**Arabidopsis thaliana GLO2 Glycolate oxidase 2**

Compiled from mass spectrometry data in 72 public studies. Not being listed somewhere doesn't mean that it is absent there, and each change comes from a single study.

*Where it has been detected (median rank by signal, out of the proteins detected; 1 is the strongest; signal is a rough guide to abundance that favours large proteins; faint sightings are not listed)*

- seedling (Arabidopsis thaliana with Actinacidiphila bryophytorum) [rank 23 of 2400 (1 study)]
- seedling (Arabidopsis thaliana with Actinacidiphila cocklensis) [rank 26 of 2400 (1 study)]
- leaf epidermis (Arabidopsis thaliana with Fusarium graminearum) [rank 46 of 3600 (1 study)]
- leaf epidermis [rank 57 of 3700 (1 study)]
- shoot [rank 67 of 4100 (6 studies, 43 to 260)]
- seedling [rank 130 of 3800 (18 studies, middle half 64 to 220)]
- rosette [rank 120 of 2500 (5 studies, 56 to 470)]
- whole plant [rank 240 of 4600 (5 studies, 21 to 340)]
- leaf [rank 200 of 2300 (16 studies, middle half 89 to 280)]
- root [rank 940 of 5700 (6 studies, 500 to 2900)]
- phyllosphere (Methylobacterium extorquens with Arabidopsis thaliana) [rank 1100 of 2200 (1 study)]
- seed [rank 2700 of 7800 (1 study)]

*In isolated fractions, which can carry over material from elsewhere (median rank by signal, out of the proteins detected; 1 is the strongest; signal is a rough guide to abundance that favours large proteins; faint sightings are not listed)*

- leaf, apoplastic fluid [rank 33 of 1300 (1 study)]
- cotyledon, soluble fraction [rank 60 of 1800 (1 study)]
- chloroplasts [rank 150 of 3700 (1 study)]
- shoot, thylakoids [rank 240 of 2600 (1 study)]
- leaf, thylakoid membranes [rank 150 of 1100 (2 studies, 78 to 230)]
- hypocotyl, cytosol [rank 270 of 2900 (1 study)]
- leaf, cell wall [rank 290 of 2300 (1 study)]
- leaf, ammonium sulfate fraction [rank 220 of 1300 (1 study)]
- leaf, thylakoid BN-PAGE band 1 [rank 140 of 460 (1 study)]
- leaf nuclei, nuclear extract [rank 300 of 1600 (1 study)]
- leaf apoplast, apoplastic fluid [rank 360 of 1800 (1 study)]
- leaf, membranes [rank 460 of 2600 (1 study)]
- seed, monosomes [rank 880 of 5900 (1 study)]
- leaf apoplast, apoplastic fluid (Arabidopsis thaliana with Albugo laibachii) [rank 520 of 2000 (1 study)]
- seed, polysomes [rank 1100 of 6400 (1 study)]
- cell suspension culture, soluble fraction [rank 1700 of 6000 (1 study)]

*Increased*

- seeds of Arabidopsis thaliana Col-0 | 26 h vs 6 h after imbibition | 7.4-fold (n=3)
- seeds of Arabidopsis thaliana Col-0 | 48 h vs 26 h after imbibition | 3.7-fold (n=3)
- seeds of Arabidopsis thaliana Col-0 | 72 h vs 48 h after imbibition | 2.7-fold (n=3)
- seeds of Arabidopsis thaliana accession Col-0 | imbibed (48 h) vs after-ripened seeds, monosomal fraction | 16-fold (n=3)
- seeds of Arabidopsis thaliana accession Col-0 | imbibed (48 h) vs freshly harvested seeds, polysomal fraction | 21-fold (n=3)
- whole seedlings of Arabidopsis thaliana Col-0 grown 3 days in the dark | 12 h white light vs 0 h (etiolated) | 1.5-fold (n=3)
- whole seedlings of Arabidopsis thaliana Col-0 grown 3 days in the dark | 24 h white light vs 0 h (etiolated) | 2.8-fold (n=3)
- whole seedlings of Arabidopsis thaliana Col-0 grown 3 days in the dark | 48 h white light vs 0 h (etiolated) | 3.7-fold (n=3)
- whole seedlings of Arabidopsis thaliana Col-0 grown 3 days in the dark | 72 h white light vs 0 h (etiolated) | 5.3-fold (n=3)
- whole seedlings of Arabidopsis thaliana Col-0 grown 3 days in the dark | 96 h white light vs 0 h (etiolated) | 5.5-fold (n=3)
- Arabidopsis thaliana cell suspension cultures | light-grown vs dark-grown | quantified only in light (n=4)

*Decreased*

- rosette leaves of hydroponically grown Arabidopsis thaliana Col-0 plants | iron deficiency vs control | 1.5-fold (n=4)
- rosette leaves of hydroponically grown Arabidopsis thaliana Col-0 plants | simultaneous copper and iron deficiency vs control | 1.5-fold (n=4)
- seeds of Arabidopsis thaliana accession Cvi-0 vs seeds of Arabidopsis thaliana accession Col-0 | Cvi-0 vs Col-0, imbibed seeds, monosomal fraction | 7.5-fold (n=3)
- seeds of Arabidopsis thaliana accession Cvi-0 vs seeds of Arabidopsis thaliana accession Col-0 | Cvi-0 vs Col-0, imbibed seeds, polysomal fraction | 6.5-fold (n=3)
- seedlings of Arabidopsis thaliana Col-0 | gun1-101 clpc1 double mutant (20 days) vs wild type (11 days) | 1.5-fold (n=3)
- 3-day-old Arabidopsis thaliana seedlings | bpg2 mutant with heterozygous uS10c deletion vs wild type | 1.6-fold (n=3)
- seedlings of Arabidopsis thaliana Col-0 | 150 mM NaCl for 2 days vs untreated, in Col-0 | 1.9-fold (n=3)
- 6-day-old Arabidopsis thaliana Col-0 seedlings | lincomycin vs untreated, in Col-0 | 10-fold (n=3)
- 6-day-old Arabidopsis thaliana gun1-102 mutant seedlings | lincomycin vs untreated, in gun1-102 mutant | 7.6-fold (n=3)
- whole Arabidopsis thaliana plants | var1-1 mutant vs wild type, under cold stress at 12 °C | 2.4-fold (n=3)
- Arabidopsis thaliana Col-0 plants | nitrogen starvation vs control with nitrogen | 3.4-fold (n=4)
- Arabidopsis thaliana plants | nitrogen starvation vs control with nitrogen, in atg5 knockout | 1.6-fold (n=4)

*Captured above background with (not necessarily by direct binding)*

- streptavidin-enriched biotinylated proteins from aerial parts of estradiol-induced transgenic Arabidopsis thaliana plants | MKK2-TurboID pull-down vs TurboID alone | 6.8-fold (n=3)
- streptavidin pull-downs of mitochondria from Arabidopsis thaliana root cell cultures | MTF BirA mitochondrial pull-down vs wild-type control pull-down | 3.1-fold (n=3)
- mRACE affinity purifications from Arabidopsis thaliana root cultures | mRACE pull-down of MTF-labelled mitochondria vs wild-type negative control, root cultures | 3.1-fold (n=3)
- anti-GFP pull-downs from three-week-old Arabidopsis thaliana plants | SWP73A-YFP pull-down vs YFP-only control | 2.2-fold (n=6)
- streptavidin pull-downs of biotinylated proteins from Arabidopsis thaliana seedlings expressing TurboID | ERC1-TurboID pull-down vs TurboID alone | 2.6-fold (n=3)